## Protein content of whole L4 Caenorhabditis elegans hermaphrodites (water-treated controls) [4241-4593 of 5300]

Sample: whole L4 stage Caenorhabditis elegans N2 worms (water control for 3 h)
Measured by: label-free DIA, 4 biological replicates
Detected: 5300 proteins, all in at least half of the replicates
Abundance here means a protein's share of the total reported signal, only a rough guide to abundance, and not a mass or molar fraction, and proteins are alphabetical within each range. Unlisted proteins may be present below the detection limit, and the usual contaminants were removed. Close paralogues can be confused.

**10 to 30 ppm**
C09E10.2a (Diacylglycerol kinase)
C11H1.5
C14B1.3
C23H4.3
C25H3.11c (Ricin B-type lectin domain-containing protein)
C27A7.5a (ANK_REP_REGION domain-containing protein)
C29F7.1 (CHK domain-containing protein)
C32D5.12 (3Beta_HSD domain-containing protein)
C32F10.4
C47E12.6 (MAM domain-containing protein)
C50F4.8
C52B11.5
C54G4.9
C55A6.7
C55B7.3 (Tyrosine-protein phosphatase)
cab-1 (Protein cab-1)
cec-4 (Chromo domain-containing protein cec-4)
cnep-1 (CTD nuclear envelope phosphatase 1 homolog)
cnnm-2 (Metal transporter cnnm-2)
D2023.6 (ABC1 domain-containing protein)
div-1 (DNA polymerase alpha subunit B)
dpl-1 (Transcription factor dpl-1)
E01A2.4 (Nkap_C domain-containing protein)
E01G6.3 (Carboxylic ester hydrolase)
F10D2.10
F11A10.6a
F13A7.1 (Major sperm protein)
F13D11.1 (Putative acid phosphatase 5)
F13D11.3
F15E11.12a (PUD1_2 domain-containing protein)
F16F9.4
F17H10.1
F19F10.12 (Beta-Casp domain-containing protein)
F25G6.6 (Glutamine amidotransferase type-2 domain-containing protein)
F26A3.8a
F26F4.12 (ANK_REP_REGION domain-containing protein)
F33G12.3
F35H10.10 (G_PROTEIN_RECEP_F3_4 domain-containing protein)
F39H12.4
F41B5.2 (Cytochrome P450 family)
F42G9.9a (Microtubule-associated protein)
F44A2.1b (NOT2_3_5 domain-containing protein)
F45E1.7a
F48A11.4a
F52D1.3a
F54D8.6
F56D5.3 (Oxidored_FMN domain-containing protein)
F58G11.5
frg-1 (Protein FRG1 homolog)
fut-2 (Galactoside 2-alpha-L-fucosyltransferase)
H18N23.2a (Protein phosphatase 1 regulatory subunit)
H38K22.1
K04A8.1
K05B2.4
K09E4.1
K09E9.3a
kin-29 (Serine/threonine-protein kinase kin-29)
lfe-2 (Inositol-trisphosphate 3-kinase homolog)
M03A1.7 (DB domain-containing protein)
M03C11.3a
M116.5
M142.8 (Protein-lysine N-methyltransferase M142.8)
M79.2 (PlsC domain-containing protein)
mdt-19 (Mediator of RNA polymerase II transcription subunit 19)
memo-1 (Protein memo-1 homolog)
pigv-1 (GPI mannosyltransferase pigv-1)
prx-13 (Peroxisomal membrane protein PEX13)
pst-2 (Adenosine 3'-phospho 5'-phosphosulfate transporter 2)
R02D3.3a
R06B9.3 (Arrestin_C domain-containing protein)
R08F11.1a (Non-lysosomal glucosylceramidase)
R09E12.9 (DUF4440 domain-containing protein)
R11E3.7a
R12C12.9a
rrc-1 (GTPase-activating protein rrc-1)
sec-15 (Exocyst complex component 6)
snr-4 (Probable small nuclear ribonucleoprotein Sm D2)
spc-2 (Uncharacterized protein C50C3.2)
szy-20 (Suppressor of zyg-1 protein 20)
T01B7.3
T03F6.2 (J domain-containing protein)
T18D3.3a
T19B10.8 (GPI inositol-deacylase)
T24B8.4a
tag-53 (Putative protein tag-53)
tceb-3 (Transcription elongation factor B polypeptide 3)
trr-1 (Transcription-associated protein 1)
unc-26 (Synaptojanin)
vps-11 (Vacuolar protein sorting-associated protein 11 homolog)
W03G11.3 (Putative alpha-L-fucosidase)
W06A7.3a (Reticulon-like protein)
wrt-6 (Warthog protein 6)
Y105E8A.21a
Y110A2AM.3a (UBIQUITIN_CONJUGAT_2 domain-containing protein)
Y110A7A.10
Y113G7B.7 (F-box domain-containing protein)
Y119D3B.17
Y18D10A.1
Y22D7AL.14 (Glyco_18 domain-containing protein)
Y37H9A.1a
Y39B6A.36 (General transcription factor IIF subunit 2)
Y39B6A.38
Y39D8C.1
Y39H10A.6a (WD_REPEATS_REGION domain-containing protein)
Y41E3.11a (B30.2\/SPRY domain-containing protein)
Y48G1BR.1 (SEA domain-containing protein)
Y66A7A.2a (Ribonuclease P\/MRP protein subunit POP5)
Y75B7AL.4a (Rho-GAP domain-containing protein)
Y75B8A.25
ZC328.4 (BUB1 N-terminal domain-containing protein)
ZK1248.10
ZK418.4
ZK470.6
ZK973.1 (S1 motif domain-containing protein)

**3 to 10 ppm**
akt-2 (Serine/threonine-protein kinase akt-2)
aph-2 (Nicastrin)
asfl-1 (Probable histone chaperone asf-1-like protein)
B0303.11 (Solute carrier family 12 protein B0303.11)
B0334.11b
B0336.11a (Major sperm protein)
B0513.1a
BE0003N10.2
blos-2 (Biogenesis of lysosome-related organelles complex 1 subunit 2)
brap-2 (BRCA1-associated protein homolog 2)
C02B10.3 (EGF-like domain-containing protein C02B10.3)
C03H12.1a
C04A11.3a (Protein kinase domain-containing protein)
C05D11.8 (FHIP family protein C05D11.8)
C05E4.3 (SERPIN domain-containing protein)
C08F8.3a
C11H1.4a (AAA domain-containing protein)
C13B7.6
C14H10.2a (JAKMIP_CC3 domain-containing protein)
C18C4.2
C18H7.7
C23H5.1 (Methyltransf_25 domain-containing protein)
C24B5.3 (SSD domain-containing protein)
C25A1.7
C27H5.4a
C29F3.1
C30B5.6b
C30G12.7 (PUM-HD domain-containing protein)
C32E12.4
C34B7.2 (SAC domain-containing protein)
C34D10.1 (MSP domain-containing protein)
C38D4.4
C44E12.1 (M20_dimer domain-containing protein)
C45B2.6
C45G3.1 (Calponin-homology (CH) domain-containing protein)
C47D12.8 (ERCC4 domain-containing protein)
C49A9.5
C50D2.8a
C50F4.1 (CHK domain-containing protein)
C53A3.2
C54A12.1 (SSD domain-containing protein)
C54C6.2 (Tubulin beta chain)
cbp-1 (Protein cbp-1)
ceeh-1 (Epoxide hydrolase 1)
cel-1 (mRNA-capping enzyme)
clr-1 (Receptor-type tyrosine-protein phosphatase)
cnt-2 (Arf-GAP with ANK repeat and PH domain-containing protein cnt-2)
D1014.7a (Glycosyltransferase family 92 protein)
D1086.17
D2021.2a (Palmitoyltransferase)
D2021.4a
D2030.7 (C2H2-type domain-containing protein)
D2085.6 (PIGA domain-containing protein)
daf-16 (Forkhead box protein O)
ddo-3 (D-aspartate oxidase 3)
dpf-1 (Dipeptidyl peptidase family member 1)
edg-1 (Protein edg-1)
elo-4 (Putative fatty acid elongase 4)
epg-5 (Ectopic P granules protein 5)
epg-6 (Ectopic P granules protein 6)
ergo-1 (Piwi-like protein ergo-1)
F01E11.1 (UDPGT domain-containing protein)
F01G10.7 (Lipase)
F07H5.9a
F08B4.1a (VWFA domain-containing protein)
F08F1.7 (Transmembrane 9 superfamily member)
F08G5.5a (UDP-glucuronosyltransferase)
F09E10.7a (DUF4440 domain-containing protein)
F11D5.1a
F14F3.2
F15B10.2a
F15D4.1
F18H3.4
F20D1.2
F20D12.2 (PCI domain-containing protein)
F21C10.10
F21H11.2a
F22D6.5a (Protein kinase domain-containing protein)
F22G12.5a (DHR-2 domain-containing protein)
F23B12.8a (Kinesin-like protein)
F23H12.5
F25E2.2a
F28B3.4b (DMAP-interaction domain-containing protein)
F28B4.2a
F32H5.1 (Pept_C1 domain-containing protein)
F36D4.5 (Desumoylating isopeptidase 1 homolog)
F37A4.5 (Uncharacterized protein F37A4.5)
F37C12.1
F39G3.3
F40F9.7a (CBFD_NFYB_HMF domain-containing protein)
F43E2.4
F44D12.1a
F44E2.3 (Uncharacterized protein F44E2.3)
F48E8.2
F49C12.7a (CHK domain-containing protein)
F52C9.7
F53C3.12
F53G2.7 (CDK-activating kinase assembly factor MAT1)
F54D5.15a
F55A3.1 (RING-CH-type domain-containing protein)
F55C12.5b (SMP-LTD domain-containing protein)
F55C5.1 (MSP domain-containing protein)
F56F11.2
F57C7.1a
F57C9.4a
F57C9.5 (HORMA domain-containing protein)
F58E6.5 (Major sperm protein)
F58G11.6
F58H1.8
F59G1.8a
fbf-1 (Fem-3 mRNA-binding factor 1)
fut-3 (Alpha-(1,3)-fucosyltransferase fut-3)
gei-8 (Nuclear receptor corepressor 1)
gld-2 (Poly(A) RNA polymerase gld-2)
gld-3 (Defective in germ line development protein 3)
glh-2 (ATP-dependent RNA helicase glh-2)
gon-2 (Transient receptor potential channel)
gop-1 (Protein CLEC16A homolog)
H04J21.3a (Gamma-tubulin complex component)
H06O01.2
H35B03.1
ham-3 (SWI/SNF chromatin-remodeling accessory subunit 1)
ikke-1 (Inhibitor of nuclear factor kappa-B kinase epsilon subunit homolog 1)
inx-8 (Innexin-8)
K01C8.7a
K07A3.2a (SSD domain-containing protein)
K07G5.5 (ZT_dimer domain-containing protein)
K08C7.6
K08F4.3 (Translocon-associated protein subunit beta)
K09A11.3 (Cytochrome P450 family)
K09A9.4 (Ubiquitin carboxyl-terminal hydrolase)
K09B11.10 (MAM domain-containing protein)
K11G9.2 (Carboxylic ester hydrolase)
lin-35 (Retinoblastoma-like protein homolog lin-35)
M01E5.3a
M01G5.1
M18.3 (Asparagine synthetase domain-containing protein)
M70.3a (WSN domain-containing protein)
mak-1 (MAP kinase-activated protein kinase mak-1)
mau-2 (Maternal uncoordinated protein 2)
mdt-18 (Mediator of RNA polymerase II transcription subunit 18)
mdt-30 (Glutamine/asparagine-rich protein mdt-30)
mig-5 (Segment polarity protein dishevelled homolog mig-5)
mlk-1 (Mitogen-activated protein kinase kinase kinase mlk-1)
mtm-6 (Phosphatidylinositol-3,5-bisphosphate 3-phosphatase MTMR6)
mxt-1 (Eukaryotic translation initiation factor 4E-binding protein Mextli homolog)
ndx-8 (Peroxisomal coenzyme A diphosphatase ndx-8)
nhr-1 (Nuclear hormone receptor family member nhr-1)
nhx-9 (Probable Na(+)/H(+) antiporter nhx-9)
num-1 (Numb-related protein 1)
ogt-1 (UDP-N-acetylglucosamine--peptide N-acetylglucosaminyltransferase)
pamn-1 (Probable peptidyl-glycine alpha-amidating monooxygenase pamn-1)
pek-1 (Eukaryotic translation initiation factor 2-alpha kinase pek-1)
phm-2 (Pharyngeal muscle protein 2)
pid-1 (Protein pid-1)
pri-1 (DNA primase small subunit)
prx-10 (Tryptophan--tRNA ligase, mitochondrial)
R03H10.2
R05H10.3a
R07B7.8 (Lipase_GDSL domain-containing protein)
R07B7.9a (Lipase_GDSL domain-containing protein)
R09H10.3 (Probable 5-hydroxyisourate hydrolase R09H10.3)
R10D12.13a (DUF2052 domain-containing protein)
R12E2.2 (SUN domain-containing protein)
rbg-1 (Rab3 GTPase-activating protein catalytic subunit)
rle-1 (Regulation of longevity by E3 ubiquitin-protein ligase)
rpap-2 (Putative RNA polymerase II subunit B1 CTD phosphatase rpap-2)
scc-2 (Nipped-B-like protein scc-2)
sec-5 (Exocyst complex component 2)
set-14 (SET domain-containing protein 14)
sig-7 (Peptidyl-prolyl cis-trans isomerase sig-7)
smg-1 (Serine/threonine-protein kinase smg-1)
smu-2 (Smu-2 suppressor of mec-8 and unc-52 protein)
snpc-4 (snRNA-activating protein complex subunit 4 homolog)
ssp-34 (Sperm-specific class P protein 34)
strm-1 (Sterol 4-C-methyltransferase strm-1)
T03F1.9
T06F4.1a
T07A9.15
T07H6.1a (COesterase domain-containing protein)
T08B6.4
T09B4.10
T10G3.3
T12B3.2 (MFS domain-containing protein)
T14B4.3
T19B4.5
T19H12.10 (Putative UDP-glucuronosyltransferase ugt-11)
T20H4.1a (Major sperm protein)
T22B3.2a
T22C1.7
T23B5.3a
taf-4 (Transcription initiation factor TFIID subunit 4)
tin-10 (Mitochondrial import inner membrane translocase subunit Tim10)
tra-3 (Calpain-5)
ubc-25 (Ubiquitin-conjugating enzyme E2 25)
unc-84 (Nuclear migration and anchoring protein unc-84)
ung-1 (Uracil-DNA glycosylase)
usip-1 (U6 snRNA-specific terminal uridylyltransferase)
vps-39 (Vacuolar protein sorting-associated protein 39 homolog)
vps-51 (Vacuolar protein sorting-associated protein 51 homolog)
W02B12.12a (Protein kinase domain-containing protein)
W02B12.8a (Rho-GAP domain-containing protein)
W04E12.7
W04G3.6d (STAS domain-containing protein)
W06H8.8j (Titin homolog)
W07A8.2a
W09C3.4 (Probable DNA-directed RNA polymerase III subunit RPC6)
wdr-20 (WD repeat-containing protein 20 homolog)
Y105E8A.20b (tRNA-synt_1g domain-containing protein)
Y110A7A.11 (Vesicle transport protein USE1)
Y111B2A.8a
Y113G7B.3 (F-box domain-containing protein)
Y113G7B.4 (F-box domain-containing protein)
Y18D10A.6a (Sodium\/hydrogen exchanger)
Y39A3CR.1a (Gem-associated protein 2)
Y42G9A.6a (ABC transporter domain-containing protein)
Y43F8C.7
Y45F10A.6a (Rab-GAP TBC domain-containing protein)
Y47G6A.5a (Tyrosine-protein kinase)
Y48E1B.14a (PXA domain-containing protein)
Y51F10.10a (UBA domain-containing protein)
Y51F10.11
Y54E5A.4
Y54E5A.7a
Y57G11C.36 (KH domain-containing protein)
Y59H11AR.2a (Cation-transporting ATPase)
Y65B4BM.3 (DB domain-containing protein)
Y69A2AR.32a (KH domain-containing protein)
Y6B3B.5a
Y71F9B.13a
Y71H2AM.12
Y71H2AM.24 (C-CAP\/cofactor C-like domain-containing protein)
Y92H12A.2a (E3 ubiquitin-protein ligase)
ZK1055.1
ZK1055.6a
ZK1086.1b (PH domain-containing protein)
ZK418.2a (BTB domain-containing protein)
ZK632.11 (Uncharacterized protein ZK632.11)
ZK632.2 (Uncharacterized protein ZK632.2)